== Sus scrofa BSCL2 – Seipin ==

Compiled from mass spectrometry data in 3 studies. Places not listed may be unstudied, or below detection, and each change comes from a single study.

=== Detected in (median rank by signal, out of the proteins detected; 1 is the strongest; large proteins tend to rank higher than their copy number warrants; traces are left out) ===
  pancreas | #3800 of 6900 (1 study)
  pituitary gland | #3600 of 6400 (1 study)
  caudate nucleus | #3300 of 5100 (1 study)